Glycine max LOC100796064, OBG-type G domain-containing protein

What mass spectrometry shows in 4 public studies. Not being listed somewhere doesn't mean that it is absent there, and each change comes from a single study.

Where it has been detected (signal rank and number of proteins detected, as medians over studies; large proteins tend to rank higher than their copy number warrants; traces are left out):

radicle | #1500 of 3100 (1 study)
alternative protein food | #1900 of 4300 (1 study)
root | #2300 of 5500 (1 study)
leaf | #4400 of 7200 (1 study)

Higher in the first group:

flooding (2 days) vs non-flooded, in wild type — roots including hypocotyl of 4-day-old soybean seedlings, cultivar Enrei — 1.5-fold (n=3)